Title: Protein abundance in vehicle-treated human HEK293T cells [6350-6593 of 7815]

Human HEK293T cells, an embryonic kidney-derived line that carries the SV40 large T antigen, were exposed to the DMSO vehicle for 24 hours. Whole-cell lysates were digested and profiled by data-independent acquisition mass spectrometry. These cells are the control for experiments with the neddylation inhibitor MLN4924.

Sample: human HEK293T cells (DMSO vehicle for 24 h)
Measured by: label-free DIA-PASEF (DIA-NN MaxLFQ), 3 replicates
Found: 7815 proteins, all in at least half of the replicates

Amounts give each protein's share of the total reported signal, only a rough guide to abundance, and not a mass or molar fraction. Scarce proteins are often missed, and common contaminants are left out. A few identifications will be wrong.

symbol,accession,name,abundance (ppm),seen in
SHQ1,Q6PI26,Protein SHQ1 homolog,10,3/3
SPPL2B,Q8TCT7,Signal peptide peptidase-like 2B,10,3/3
SNX25,Q9H3E2,Sorting nexin-25,9.9,3/3
TENM3,Q9P273,Teneurin-3,9.9,3/3
PSTPIP2,Q9H939,Proline-serine-threonine phosphatase-interacting protein 2,9.9,3/3
RALGAPA2,Q2PPJ7,Ral GTPase-activating protein subunit alpha-2,9.9,3/3
MTMR10,Q9NXD2,Myotubularin-related protein 10,9.9,3/3
SVIL,O95425,Supervillin,9.9,3/3
UVRAG,Q9P2Y5,UV radiation resistance-associated gene protein,9.9,3/3
ZSWIM8,A7E2V4,Zinc finger SWIM domain-containing protein 8,9.9,3/3
KDELR2,P33947,ER lumen protein-retaining receptor 2,9.9,3/3
FGF2,P09038,Fibroblast growth factor 2,9.9,3/3
EPB41L1,Q9H4G0,Band 4.1-like protein 1,9.9,3/3
RFX3,P48380,Transcription factor RFX3,9.9,3/3
TANC2,Q9HCD6,Protein TANC2,9.9,3/3
POLI,Q9UNA4,DNA polymerase iota,9.9,3/3
MEX3C,Q5U5Q3,RNA-binding E3 ubiquitin-protein ligase MEX3C,9.9,3/3
NHERF2,Q15599,Na(+)/H(+) exchange regulatory cofactor NHE-RF2,9.9,3/3
SERPINI1,Q99574,Neuroserpin,9.9,3/3
EEF1AKMT1,Q8WVE0,EEF1A lysine methyltransferase 1,9.8,3/3
FCGRT,P55899,IgG receptor FcRn large subunit p51,9.8,3/3
HACE1,Q8IYU2,E3 ubiquitin-protein ligase HACE1,9.8,3/3
TMCC3,Q9ULS5,Transmembrane and coiled-coil domain protein 3,9.8,3/3
MFSD5,Q6N075,Molybdate-anion transporter,9.8,3/3
RBPMS2,Q6ZRY4,RNA-binding protein with multiple splicing 2,9.8,3/3
MED21,Q13503,Mediator of RNA polymerase II transcription subunit 21,9.8,3/3
TNRC18,O15417,Trinucleotide repeat-containing gene 18 protein,9.8,3/3
BLZF1,Q9H2G9,Golgin-45,9.8,3/3
ZNFX1,Q9P2E3,NFX1-type zinc finger-containing protein 1,9.8,3/3
FOXO1,Q12778,Forkhead box protein O1,9.8,3/3
GP1BB,P13224,Platelet glycoprotein Ib beta chain,9.8,3/3
AP4E1,Q9UPM8,AP-4 complex subunit epsilon-1,9.8,3/3
AKT2,P31751,RAC-beta serine/threonine-protein kinase,9.8,3/3
GJA1,P17302,Gap junction alpha-1 protein,9.8,3/3
MAP4K3,Q8IVH8,Mitogen-activated protein kinase kinase kinase kinase 3,9.7,3/3
C9orf72,Q96LT7,Guanine nucleotide exchange factor C9orf72,9.7,3/3
EEF2KMT,Q96G04,Protein-lysine N-methyltransferase EEF2KMT,9.7,3/3
POMGNT1,Q8WZA1,"Protein O-linked-mannose beta-1,2-N-acetylglucosaminyltransferase 1",9.7,3/3
TANGO2,Q6ICL3,Transport and Golgi organization protein 2 homolog,9.7,3/3
ZNF8,P17098,Zinc finger protein 8,9.7,3/3
ATXN1L,P0C7T5,Ataxin-1-like,9.7,3/3
ZNF280D,Q6N043,Zinc finger protein 280D,9.7,3/3
LPIN3,Q9BQK8,Phosphatidate phosphatase LPIN3,9.7,3/3
HDAC7,Q8WUI4,Histone deacetylase 7,9.7,3/3
SLC25A29,Q8N8R3,Mitochondrial basic amino acids transporter,9.7,3/3
ALPL,P05186,"Alkaline phosphatase, tissue-nonspecific isozyme",9.7,3/3
KLHL9,Q9P2J3,Kelch-like protein 9,9.7,3/3
ATP9B,O43861,Probable phospholipid-transporting ATPase IIB,9.7,3/3
RTN4RL2,Q86UN3,Reticulon-4 receptor-like 2,9.7,3/3
FHIP2B,Q86V87,FHF complex subunit HOOK-interacting protein 2B,9.7,3/3
PPIP5K1,Q6PFW1,Inositol hexakisphosphate and diphosphoinositol-pentakisphosphate kinase 1,9.7,3/3
ZNF521,Q96K83,Zinc finger protein 521,9.7,3/3
UTP11,Q9Y3A2,Probable U3 small nucleolar RNA-associated protein 11,9.7,3/3
CENPE,Q02224,Centromere-associated protein E,9.6,3/3
STXBP5,Q5T5C0,Syntaxin-binding protein 5,9.6,3/3
AP5M1,Q9H0R1,AP-5 complex subunit mu-1,9.6,3/3
ABHD4,Q8TB40,(Lyso)-N-acylphosphatidylethanolamine lipase,9.6,3/3
ANTXR2,P58335,Anthrax toxin receptor 2,9.6,3/3
DOT1L,Q8TEK3,"Histone-lysine N-methyltransferase, H3 lysine-79 specific",9.6,3/3
RPS19BP1,Q86WX3,Active regulator of SIRT1,9.6,3/3
TBCCD1,Q9NVR7,TBCC domain-containing protein 1,9.6,3/3
DXO,O77932,Decapping and exoribonuclease protein,9.6,3/3
KCNAB2,Q13303,Voltage-gated potassium channel subunit beta-2,9.6,3/3
TOP1MT,Q969P6,"DNA topoisomerase I, mitochondrial",9.6,3/3
HSPBAP1,Q96EW2,HSPB1-associated protein 1,9.6,3/3
PITPNM1,O00562,Membrane-associated phosphatidylinositol transfer protein 1,9.6,3/3
MTERF1,Q99551,"Transcription termination factor 1, mitochondrial",9.6,3/3
CACNA2D2,Q9NY47,Voltage-dependent calcium channel subunit alpha-2/delta-2,9.6,3/3
RCOR2,Q8IZ40,REST corepressor 2,9.6,3/3
GALNT16,Q8N428,Polypeptide N-acetylgalactosaminyltransferase 16,9.6,3/3
B9D1,Q9UPM9,B9 domain-containing protein 1,9.6,3/3
MRM2,Q9UI43,"rRNA methyltransferase 2, mitochondrial",9.5,3/3
TM7SF2,O76062,Delta(14)-sterol reductase TM7SF2,9.5,3/3
RPP25,Q9BUL9,Ribonuclease P protein subunit p25,9.5,3/3
BRF1,Q92994,Transcription factor IIIB 90 kDa subunit,9.5,3/3
SNAPIN,O95295,SNARE-associated protein Snapin,9.5,3/3
EXTL3,O43909,Exostosin-like 3,9.5,3/3
LARGE1,O95461,Xylosyl- and glucuronyltransferase LARGE1,9.5,3/3
METTL21A,Q8WXB1,Protein N-lysine methyltransferase METTL21A,9.5,3/3
DCLRE1A,Q6PJP8,DNA cross-link repair 1A protein,9.5,3/3
FAM171A2,A8MVW0,Protein FAM171A2,9.5,3/3
WDR83,Q9BRX9,WD repeat domain-containing protein 83,9.5,3/3
SYT2,Q8N9I0,Synaptotagmin-2,9.4,3/3
CNPY4,Q8N129,Protein canopy homolog 4,9.4,3/3
GALNT6,Q8NCL4,Polypeptide N-acetylgalactosaminyltransferase 6,9.4,3/3
AFTPH,Q6ULP2,Aftiphilin,9.4,3/3
SETD5,Q9C0A6,Histone-lysine N-methyltransferase SETD5,9.4,3/3
ZSCAN25,Q6NSZ9,Zinc finger and SCAN domain-containing protein 25,9.4,3/3
C15orf61,A6NNL5,Uncharacterized protein C15orf61,9.4,3/3
SAMD11,Q96NU1,Sterile alpha motif domain-containing protein 11,9.4,3/3
TXNDC11,Q6PKC3,Thioredoxin domain-containing protein 11,9.4,3/3
HECW2,Q9P2P5,E3 ubiquitin-protein ligase HECW2,9.4,3/3
RADIL,Q96JH8,Ras-associating and dilute domain-containing protein,9.4,3/3
ACSM3,Q53FZ2,"Acyl-coenzyme A synthetase ACSM3, mitochondrial",9.4,3/3
LRRC8B,Q6P9F7,Volume-regulated anion channel subunit LRRC8B,9.4,3/3
LRFN1,Q9P244,Leucine-rich repeat and fibronectin type III domain-containing protein 1,9.4,3/3
DIPK1B,Q5VUD6,Divergent protein kinase domain 1B,9.4,3/3
PIEZO1,Q92508,Piezo-type mechanosensitive ion channel component 1,9.3,3/3
AMACR,Q9UHK6,Alpha-methylacyl-CoA racemase,9.3,3/3
STK11,Q15831,Serine/threonine-protein kinase STK11,9.3,3/3
EPHA7,Q15375,Ephrin type-A receptor 7,9.3,3/3
SP4,Q02446,Transcription factor Sp4,9.3,3/3
NCBP2AS2,Q69YL0,Protein NCBP2AS2,9.3,3/3
MADD,Q8WXG6,MAP kinase-activating death domain protein,9.3,3/3
TSPAN9,O75954,Tetraspanin-9,9.3,3/3
SP3,Q02447,Transcription factor Sp3,9.3,3/3
SF3B5,Q9BWJ5,Splicing factor 3B subunit 5,9.3,3/3
UBASH3B,Q8TF42,Ubiquitin-associated and SH3 domain-containing protein B,9.3,3/3
PTRHD1,Q6GMV3,Putative peptidyl-tRNA hydrolase PTRHD1,9.3,3/3
KCTD6,Q8NC69,BTB/POZ domain-containing protein KCTD6,9.3,3/3
ADSS1,Q8N142,Adenylosuccinate synthetase isozyme 1,9.3,3/3
SIKE1,Q9BRV8,Suppressor of IKBKE 1,9.3,3/3
ZNF277,Q9NRM2,Zinc finger protein 277,9.2,3/3
PHLPP2,Q6ZVD8,PH domain leucine-rich repeat-containing protein phosphatase 2,9.2,3/3
CDC37L1,Q7L3B6,Hsp90 co-chaperone Cdc37-like 1,9.2,3/3
FIZ1,Q96SL8,Flt3-interacting zinc finger protein 1,9.2,3/3
CBLB,Q13191,E3 ubiquitin-protein ligase CBL-B,9.2,3/3
TMCC1,O94876,Transmembrane and coiled-coil domains protein 1,9.2,3/3
GZF1,Q9H116,GDNF-inducible zinc finger protein 1,9.2,3/3
SLC25A23,Q9BV35,Mitochondrial adenyl nucleotide antiporter SLC25A23,9.2,3/3
SLC19A1,P41440,Reduced folate transporter,9.2,3/3
ATL1,Q8WXF7,Atlastin-1,9.2,3/3
ADGRL1,O94910,Adhesion G protein-coupled receptor L1,9.2,3/3
FAM50B,Q9Y247,Protein FAM50B,9.2,3/3
NRCAM,Q92823,Neuronal cell adhesion molecule,9.2,3/3
CNNM2,Q9H8M5,Metal transporter CNNM2,9.2,3/3
PIGN,O95427,GPI ethanolamine phosphate transferase 1,9.2,3/3
RBKS,Q9H477,Ribokinase,9.2,3/3
TMEM67,Q5HYA8,Meckelin,9.2,3/3
DNAL1,Q4LDG9,Dynein axonemal light chain 1,9.1,3/3
GATA2,P23769,Endothelial transcription factor GATA-2,9.1,3/3
TNRC6A,Q8NDV7,Trinucleotide repeat-containing gene 6A protein,9.1,3/3
CUL9,Q8IWT3,Cullin-9,9.1,3/3
REEP3,Q6NUK4,Receptor expression-enhancing protein 3,9.1,3/3
SLC19A2,O60779,Thiamine transporter 1,9.1,2/3
ROR1,Q01973,Inactive tyrosine-protein kinase transmembrane receptor ROR1,9.1,3/3
EIF2AK3,Q9NZJ5,Eukaryotic translation initiation factor 2-alpha kinase 3,9.1,3/3
MYBL2,P10244,Myb-related protein B,9.1,3/3
AP5S1,Q9NUS5,AP-5 complex subunit sigma-1,9.1,3/3
PLEKHF1,Q96S99,Pleckstrin homology domain-containing family F member 1,9.1,3/3
PLCB1,Q9NQ66,"1-phosphatidylinositol 4,5-bisphosphate phosphodiesterase beta-1",9.1,3/3
NSUN3,Q9H649,"tRNA (cytosine(34)-C(5))-methyltransferase, mitochondrial",9.1,3/3
VAMP8,Q9BV40,Vesicle-associated membrane protein 8,9.1,3/3
CMTR2,Q8IYT2,Cap-specific mRNA (nucleoside-2'-O-)-methyltransferase 2,9.1,3/3
UBE2V2,Q15819,Ubiquitin-conjugating enzyme E2 variant 2,9.1,3/3
ITGB5,P18084,Integrin beta-5,9,3/3
CBX6,O95503,Chromobox protein homolog 6,9,3/3
TUBD1,Q9UJT1,Tubulin delta chain,9,3/3
ANKRD26,Q9UPS8,Ankyrin repeat domain-containing protein 26,9,3/3
PGBD5,Q8N414,PiggyBac transposable element-derived protein 5,9,3/3
KATNAL1,Q9BW62,Katanin p60 ATPase-containing subunit A-like 1,9,3/3
MAP7,Q14244,Ensconsin,9,3/3
ZNF579,Q8NAF0,Zinc finger protein 579,9,3/3
SDK2,Q58EX2,Protein sidekick-2,9,3/3
FHL2,Q14192,Four and a half LIM domains protein 2,9,3/3
ZNF184,Q99676,Zinc finger protein 184,9,3/3
TBX2,Q13207,T-box transcription factor TBX2,9,3/3
TFAP4,Q01664,Transcription factor AP-4,9,3/3
KRIT1,O00522,Krev interaction trapped protein 1,9,3/3
RAB43,Q86YS6,Ras-related protein Rab-43,9,3/3
STEAP2,Q8NFT2,Metalloreductase STEAP2,9,3/3
B3GNTL1,Q67FW5,Queuosine-tRNA galactosyltransferase,9,3/3
PEDS1,A5PLL7,Plasmanylethanolamine desaturase 1,9,3/3
SPICE1,Q8N0Z3,Spindle and centriole-associated protein 1,9,3/3
POLR3G,O15318,DNA-directed RNA polymerase III subunit RPC7,8.9,3/3
NCOA6,Q14686,Nuclear receptor coactivator 6,8.9,3/3
GLRX5,Q86SX6,"Glutaredoxin-related protein 5, mitochondrial",8.9,3/3
KBTBD4,Q9NVX7,Kelch repeat and BTB domain-containing protein 4,8.9,3/3
EFNA5,P52803,Ephrin-A5,8.9,3/3
CCDC90B,Q9GZT6,"Coiled-coil domain-containing protein 90B, mitochondrial",8.9,3/3
LRIG3,Q6UXM1,Leucine-rich repeats and immunoglobulin-like domains protein 3,8.9,3/3
CACNB2,Q08289,Voltage-dependent L-type calcium channel subunit beta-2,8.9,3/3
ENTPD7,Q9NQZ7,Ectonucleoside triphosphate diphosphohydrolase 7,8.9,3/3
EFR3B,Q9Y2G0,Protein EFR3 homolog B,8.9,3/3
DUSP22,Q9NRW4,Dual specificity protein phosphatase 22,8.9,3/3
APPL2,Q8NEU8,DCC-interacting protein 13-beta,8.9,3/3
CTDSP1,Q9GZU7,Carboxy-terminal domain RNA polymerase II polypeptide A small phosphatase 1,8.9,3/3
EVI5L,Q96CN4,EVI5-like protein,8.9,3/3
TPRG1L,Q5T0D9,Tumor protein p63-regulated gene 1-like protein,8.9,3/3
ICA1,Q05084,Islet cell autoantigen 1,8.8,3/3
CCNC,P24863,Cyclin-C,8.8,3/3
HPS4,Q9NQG7,BLOC-3 complex member HPS4,8.8,3/3
CIR1,Q86X95,Corepressor interacting with RBPJ 1,8.8,3/3
CCDC126,Q96EE4,Coiled-coil domain-containing protein 126,8.8,3/3
ACVR2A,P27037,Activin receptor type-2A,8.8,3/3
PSD3,Q9NYI0,PH and SEC7 domain-containing protein 3,8.8,3/3
ZBTB44,Q8NCP5,Zinc finger and BTB domain-containing protein 44,8.8,3/3
RAB36,O95755,Ras-related protein Rab-36,8.8,3/3
TBC1D1,Q86TI0,TBC1 domain family member 1,8.8,3/3
PRKAG2,Q9UGJ0,5'-AMP-activated protein kinase subunit gamma-2,8.8,3/3
LYSMD3,Q7Z3D4,LysM and putative peptidoglycan-binding domain-containing protein 3,8.8,3/3
KHK,P50053,Ketohexokinase,8.8,3/3
STK16,O75716,Serine/threonine-protein kinase 16,8.8,3/3
DENND5B,Q6ZUT9,DENN domain-containing protein 5B,8.8,3/3
ABRAXAS1,Q6UWZ7,BRCA1-A complex subunit Abraxas 1,8.8,3/3
SZT2,Q5T011,KICSTOR complex protein SZT2,8.8,3/3
LIX1L,Q8IVB5,LIX1-like protein,8.8,3/3
SESN1,Q9Y6P5,Sestrin-1,8.8,3/3
PIGX,Q8TBF5,"GPI alpha-1,4-mannosyltransferase I, stabilizing subunit",8.8,3/3
FLT4,P35916,Vascular endothelial growth factor receptor 3,8.7,3/3
SYTL4,Q96C24,Synaptotagmin-like protein 4,8.7,3/3
RWDD3,Q9Y3V2,RWD domain-containing protein 3,8.7,3/3
CDCA7,Q9BWT1,Cell division cycle-associated protein 7,8.7,3/3
RYBP,Q8N488,RING1 and YY1-binding protein,8.7,3/3
SIPA1L3,O60292,Signal-induced proliferation-associated 1-like protein 3,8.7,3/3
BET1L,Q9NYM9,BET1-like protein,8.7,3/3
HYKK,A2RU49,Hydroxylysine kinase,8.7,3/3
NACC2,Q96BF6,Nucleus accumbens-associated protein 2,8.7,3/3
MAF1,Q9H063,Repressor of RNA polymerase III transcription MAF1 homolog,8.7,3/3
RHBDD3,Q9Y3P4,Rhomboid domain-containing protein 3,8.7,3/3
ABTB2,Q8N961,Ankyrin repeat and BTB/POZ domain-containing protein 2,8.7,3/3
CEP170B,Q9Y4F5,Centrosomal protein of 170 kDa protein B,8.7,3/3
GTF2IRD1,Q9UHL9,General transcription factor II-I repeat domain-containing protein 1,8.7,3/3
ADCY9,O60503,Adenylate cyclase type 9,8.7,3/3
ZBTB5,O15062,Zinc finger and BTB domain-containing protein 5,8.7,3/3
VAMP4,O75379,Vesicle-associated membrane protein 4,8.6,3/3
RWDD2B,P57060,RWD domain-containing protein 2B,8.6,3/3
INO80C,Q6PI98,INO80 complex subunit C,8.6,3/3
TRPM7,Q96QT4,Transient receptor potential cation channel subfamily M member 7,8.6,3/3
RAD51D,O75771,DNA repair protein RAD51 homolog 4,8.6,3/3
ARHGEF40,Q8TER5,Rho guanine nucleotide exchange factor 40,8.6,3/3
THAP4,Q8WY91,Peroxynitrite isomerase THAP4,8.6,3/3
EPHX4,Q8IUS5,Epoxide hydrolase 4,8.6,3/3
LIFR,P42702,Leukemia inhibitory factor receptor,8.6,3/3
PRXL2C,Q7RTV5,Peroxiredoxin-like 2C,8.6,3/3
LIMK1,P53667,LIM domain kinase 1,8.6,3/3
ZNF316,A6NFI3,Zinc finger protein 316,8.6,3/3
UBOX5,O94941,RING finger protein 37,8.6,3/3
TMEM39A,Q9NV64,Transmembrane protein 39A,8.6,3/3
NPHP1,O15259,Nephrocystin-1,8.5,3/3
TAFAZZIN,Q16635,Tafazzin,8.5,3/3
RAPGEF1,Q13905,Rap guanine nucleotide exchange factor 1,8.5,3/3
CHD9,Q3L8U1,Chromodomain-helicase-DNA-binding protein 9,8.5,3/3
GALC,P54803,Galactocerebrosidase,8.5,3/3
FANCL,Q9NW38,E3 ubiquitin-protein ligase FANCL,8.5,3/3
SH3RF1,Q7Z6J0,E3 ubiquitin-protein ligase SH3RF1,8.5,3/3
HYI,Q5T013,Putative hydroxypyruvate isomerase,8.5,3/3
TNFAIP8,O95379,Tumor necrosis factor alpha-induced protein 8,8.5,3/3
PALM,O75781,Paralemmin-1,8.5,3/3
ARMC5,Q96C12,Armadillo repeat-containing protein 5,8.5,3/3
SLC6A8,P48029,Sodium- and chloride-dependent creatine transporter 1,8.5,3/3
CENPQ,Q7L2Z9,Centromere protein Q,8.5,3/3
BORA,Q6PGQ7,Protein aurora borealis,8.5,3/3
ZNF618,Q5T7W0,Zinc finger protein 618,8.5,3/3